## NLRX1 (NLR family member X1) in Homo sapiens (entries 1 to 200 of 401)

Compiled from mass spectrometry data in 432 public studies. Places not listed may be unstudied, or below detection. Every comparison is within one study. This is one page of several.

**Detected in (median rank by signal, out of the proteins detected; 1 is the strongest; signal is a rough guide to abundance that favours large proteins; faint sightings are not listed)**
- organotypic epidermis	#520 of 6700 (1 study)
- occipital artery	#480 of 4200 (1 study)
- skin tumor	#690 of 6500 (1 study)
- myotubes	#620 of 4800 (1 study)
- heart left ventricle	#620 of 4300 (4 studies, 590 to 710)
- interventricular septum	#770 of 5400 (1 study)
- sputum	#540 of 2600 (1 study)
- temporal artery	#710 of 4200 (1 study)
- skin organoid epidermis	#990 of 7100 (1 study)
- skeletal muscle fibers	#670 of 2100 (6 studies, 490 to 1300)
- left ventricle	#1100 of 5000 (5 studies, 610 to 1400)
- left ventricle myocardium	#860 of 2700 (2 studies, 790 to 920)
- platelets	#950 of 3300 (6 studies, 690 to 1600)
- stem cell-derived cardiomyocyte aggregates	#1100 of 4000 (1 study)
- craniopharyngioma	#1100 of 3600 (1 study)
- heart	#1100 of 3500 (4 studies, 600 to 1600)
- right ventricle myocardium	#930 of 2600 (1 study)
- myocardium	#980 of 2800 (1 study)
- blood platelets	#950 of 2600 (4 studies, 820 to 1100)
- right atrial appendage	#1300 of 3900 (1 study)
- nasal mucosa	#1400 of 4000 (1 study)
- NCI-H660 cells	#2200 of 9500 (1 study)
- left atrium	#1600 of 5300 (1 study)
- skeletal muscle	#1100 of 2400 (12 studies, middle half 970 to 1300)
- PEO1 cells	#1800 of 6300 (1 study)
- right atrium	#1700 of 5200 (2 studies, 1500 to 1900)
- proximal tubular epithelial cells	#1900 of 6400 (1 study)
- AML blasts	#1900 of 5800 (2 studies, 1500 to 2300)
- pancreas	#2000 of 6200 (3 studies, 1300 to 2500)
- esophagus	#1900 of 5800 (3 studies, 840 to 2100)
- kidney tubular epithelial cells	#2500 of 9200 (1 study)
- hepatocytes	#1700 of 4100 (5 studies, 1300 to 2500)
- epidermis	#1200 of 2100 (2 studies, 1100 to 1200)
- cultured adipocytes	#2100 of 6000 (1 study)
- peripheral blood AML blasts	#2100 of 5500 (1 study)
- LNCaP cells	#2200 of 6300 (5 studies, 1700 to 3700)
- breast	#2400 of 7300 (1 study)
- type 2 skeletal muscle fibers	#1200 of 1900 (1 study)
- glioblastoma cells	#2500 of 7200 (3 studies, 1400 to 3600)
- bone marrow mesenchymal stromal cells	#2200 of 5800 (1 study)
- exocrine pancreas	#2400 of 6700 (1 study)
- peripheral blood leukemia cells	#2200 of 5600 (3 studies, 2000 to 2400)
- blood neutrophils	#1800 of 3900 (8 studies, middle half 1700 to 2100)
- substantia nigra	#2200 of 5200 (1 study)
- synovial membrane	#2500 of 7000 (1 study)
- kidney tubules	#2100 of 5000 (1 study)
- type 1 skeletal muscle fibers	#1300 of 1900 (1 study)
- THP-1 macrophages (Homo sapiens with Vaccinia virus)	#2600 of 7200 (1 study)
- N/TERT-1 keratinocytes	#2500 of 6900 (1 study)
- adipose tissue mast cells	#1700 of 3000 (1 study)
- hepatic stellate cells	#2500 of 6400 (1 study)
- BT-474 cells	#2700 of 7700 (2 studies, 1600 to 3800)
- bronchoalveolar lavage fluid	#2100 of 4600 (1 study)
- bile duct	#2100 of 4600 (1 study)
- TEX cells	#2600 of 6800 (1 study)
- peripheral blood mononuclear cells	#2500 of 6100 (4 studies, 2300 to 2900)
- intestine	#1600 of 2600 (1 study)
- kidney tubulointerstitium	#2600 of 6800 (1 study)
- skin	#2300 of 5000 (4 studies, 1400 to 3100)
- sperm	#2300 of 5000 (3 studies, 1300 to 2400)
- soleus muscle	#2200 of 4700 (2 studies, 1000 to 3400)
- valve interstitial cells	#2800 of 7600 (1 study)
- pelvis bone marrow	#2400 of 5500 (1 study)
- primary hepatocytes	#2400 of 5400 (2 studies)
- CA1 region of hippocampus	#2400 of 5300 (1 study)
- white matter	#2700 of 6900 (1 study)
- kidney cortex	#2300 of 4600 (2 studies, 1900 to 2600)
- synovial fibroblasts	#2600 of 6000 (1 study)
- skin mast cells	#1800 of 2900 (1 study)
- medulloblastoma	#3000 of 8200 (1 study)
- acute myeloid leukemia cells	#2200 of 4300 (1 study)
- medulloblastoma tumor	#3100 of 8300 (1 study)
- iPSC-derived cardioids	#2300 of 4600 (1 study)
- jejunal enterocytes	#2700 of 6200 (1 study)
- vertebra bone marrow	#2500 of 5400 (1 study)
- pelvis	#2500 of 5400 (1 study)
- PC-3 cells	#2900 of 7200 (4 studies, 2600 to 4500)
- iris	#1800 of 2800 (1 study)
- CD4+ T cells	#3000 of 7700 (1 study)
- blood	#2000 of 3400 (1 study)
- MDA-MB-468 cells	#3200 of 8200 (2 studies, 1900 to 4400)
- pancreatic islets	#2700 of 5800 (2 studies, 2200 to 3200)
- tonsil	#2500 of 5000 (1 study)
- CD34+ bone marrow cells	#2300 of 4100 (1 study)
- mobilized peripheral blood CD34+ cells	#3200 of 8300 (1 study)
- iPSC-derived macrophages	#3000 of 7200 (2 studies, 3000 to 3100)
- prostate cancer organoids	#3000 of 7100 (1 study)
- hepatocyte spheroids	#2100 of 3400 (2 studies, 2000 to 2200)
- adrenal gland	#2900 of 6300 (3 studies, 1700 to 2900)
- cardiac organoids	#2600 of 5200 (2 studies, 2400 to 2800)
- HMy2.C1R cells	#3200 of 7700 (1 study)
- jejunal mucosa	#2900 of 6400 (1 study)
- monocyte-derived macrophages	#2800 of 5900 (3 studies, 1500 to 3600)
- hippocampus	#2700 of 5300 (1 study)
- kidney	#2500 of 4500 (3 studies, 1100 to 3500)
- KBM-7 cells	#3200 of 7500 (1 study)
- iPSC-derived astrocytes	#3000 of 6800 (3 studies, 2600 to 4200)
- thoracic aorta	#3000 of 6800 (1 study)
- muscle-tendon tissue	#2000 of 3000 (1 study)
- vertebra	#2800 of 5700 (1 study)
- OPM-2 cells	#3400 of 8100 (1 study)
- iPSC-derived dopaminergic neurons	#3600 of 8800 (1 study)
- neutrophils	#2200 of 3200 (3 studies, 1800 to 2300)
- CD34+ hematopoietic stem/progenitor cells	#3200 of 7000 (1 study)
- cervical squamous cell carcinoma cells	#3000 of 6300 (1 study)
- iPSC-derived midbrain progenitor cells	#3100 of 6700 (1 study)
- THP-1 cells	#2800 of 5100 (7 studies, 2200 to 4000)
- lung	#3700 of 8800 (3 studies, 3300 to 5500)
- skull	#2800 of 5100 (1 study)
- NB4 cells	#2400 of 3800 (1 study)
- entorhinal cortex	#2700 of 4800 (1 study)
- brain	#2800 of 5100 (3 studies, 2200 to 3400)
- leukemic stem/progenitor cells	#3500 of 7800 (1 study)
- induced hepatocytes	#3100 of 5900 (1 study)
- thyroid gland	#2600 of 4100 (2 studies, 2500 to 2600)
- exocrine pancreas parenchyma	#3100 of 5900 (1 study)
- MM1 cells	#3100 of 5900 (1 study)
- head and neck squamous cell carcinoma tumor	#3900 of 9200 (1 study)
- cerebral cortex	#3200 of 6100 (2 studies, 3000 to 3300)
- liver	#2900 of 5000 (12 studies, middle half 2400 to 3300)
- THP-1 macrophages	#3000 of 5600 (4 studies, 2300 to 3600)
- perirhinal cortex	#2900 of 4900 (1 study)
- pheochromocytoma cells	#2500 of 3600 (1 study)
- pancreatic stroma	#3000 of 5300 (1 study)
- LP-1 cells	#3700 of 8100 (1 study)
- 22Rv1 cells	#3400 of 6700 (3 studies, 2200 to 3500)
- H9 embryonic stem cells	#2800 of 4600 (1 study)
- LS180 cells	#4300 of 11000 (1 study)
- ME-1 cells	#3200 of 5800 (1 study)
- liver sinusoidal endothelial cells	#3500 of 6800 (1 study)
- NCI-H929 cells	#3900 of 8500 (1 study)
- nasal epithelium ALI culture (Homo sapiens with Severe acute respiratory syndrome coronavirus 2)	#2800 of 4300 (1 study)
- pancreatic tumor	#3800 of 8200 (2 studies, 3000 to 4600)
- KG-1a cells	#3300 of 6000 (1 study)
- ovarian tumor	#3600 of 7300 (3 studies, 3500 to 4000)
- HEK293T cells	#3800 of 8100 (8 studies, middle half 3000 to 5100)
- jejunal enteroids	#3500 of 6700 (1 study)
- Hs 578T cells	#3200 of 5800 (1 study)
- ARPE-19 cells	#3900 of 8300 (1 study)
- BE(2)-C cells	#3700 of 7400 (1 study)
- KM12 cells	#3500 of 6700 (1 study)
- carotid atherosclerotic plaque	#2900 of 4400 (1 study)
- nasal epithelium ALI culture	#2800 of 4300 (1 study)
- skull bone marrow	#2800 of 4300 (1 study)
- brainstem	#2700 of 4000 (1 study)
- iPSC-derived cardiomyocytes	#3500 of 6500 (3 studies, 2900 to 3700)
- SK-BR-3 cells	#3300 of 5600 (1 study)
- ovarian carcinoma	#2900 of 4400 (1 study)
- A375 cells	#3700 of 7100 (2 studies, 3400 to 3900)
- melanoma	#3700 of 7300 (1 study)
- prostate cancer cells	#4000 of 8400 (2 studies, 2600 to 5500)
- HepG2 cells	#3900 of 7800 (11 studies, middle half 3100 to 4600)
- intestinal epithelial cell monolayers	#3300 of 5500 (1 study)
- astrocytes	#3300 of 5600 (1 study)
- GSC456 glioblastoma stem cells	#3700 of 7000 (1 study)
- T-REx-293 cells	#4200 of 8900 (1 study)
- breast tumor	#3400 of 5700 (2 studies, 2300 to 4500)
- PANC-1 cells	#4200 of 8500 (2 studies, 3400 to 4900)
- MCF7 cells	#4000 of 8000 (5 studies, 3600 to 5100)
- urinary bladder	#3100 of 4600 (1 study)
- PNT1A cells	#3300 of 5300 (1 study)
- H441 cells	#4000 of 7700 (2 studies, 3800 to 4200)
- naive T cells	#3300 of 5400 (1 study)
- NCI-H292 cells	#3600 of 6000 (1 study)
- blood outgrowth endothelial cells	#4200 of 8300 (1 study)
- ovarian clear cell carcinoma cells	#3600 of 6100 (1 study)
- cancer-associated fibroblasts	#3800 of 6700 (2 studies, 3400 to 4100)
- liver spheroids	#3600 of 5900 (1 study)
- H4 cells	#3300 of 5100 (1 study)
- MV4-11 cells	#3900 of 7000 (4 studies, 2600 to 4300)
- Kasumi-1 cells	#3100 of 4500 (1 study)
- retinal pigment epithelium	#3900 of 7100 (1 study)
- bone marrow plasma cells	#3600 of 5900 (1 study)
- MDA-MB-231-LM2 cells	#3500 of 5600 (1 study)
- cardiac endothelial cells	#4300 of 8400 (1 study)
- HCT116 cells	#4100 of 7700 (6 studies, 3600 to 5300)
- astrocytes (Homo sapiens with Severe acute respiratory syndrome coronavirus 2)	#3500 of 5600 (1 study)
- RKO cells	#3900 of 7000 (3 studies, 3800 to 4000)
- keratinocytes	#3300 of 4900 (1 study)
- enteroids	#3800 of 6300 (1 study)
- endothelial colony forming cells	#4300 of 8300 (1 study)
- DKFZ-BT66 cells	#3600 of 5700 (1 study)
- VL-17A cells	#3700 of 6100 (1 study)
- fibroblasts (Homo sapiens with Human betaherpesvirus 5)	#3900 of 6900 (1 study)
- DKFZ-BT40 cells	#3600 of 5600 (1 study)
- astrocytes (Homo sapiens with Human immunodeficiency virus 1 with Severe acute respiratory syndrome coronavirus 2)	#3600 of 5600 (1 study)
- MCF10A cells	#4100 of 7200 (5 studies, 2400 to 4500)
- pancreatic neuroendocrine neoplasm	#4000 of 7000 (1 study)
- cultured cancer cells	#4400 of 8300 (1 study)
- T47D cells	#3800 of 5900 (3 studies, 2000 to 4700)
- HFFF2 cells	#4000 of 6700 (1 study)
- OV231 cells	#4200 of 7200 (1 study)
- MDA-MB-231 cells	#3700 of 5600 (3 studies, 3100 to 3700)
- tumor pericytes	#3700 of 5600 (1 study)
- lung endothelial cells	#4600 of 8500 (1 study)
- prefrontal cortex	#4600 of 8500 (1 study)
- HEK293 cells	#4600 of 8400 (10 studies, middle half 3700 to 5200)
- HaCaT cells	#4700 of 9000 (2 studies, 4100 to 5400)
- temporal cortex	#3700 of 5300 (1 study)
- GP2d cells	#4100 of 6700 (1 study)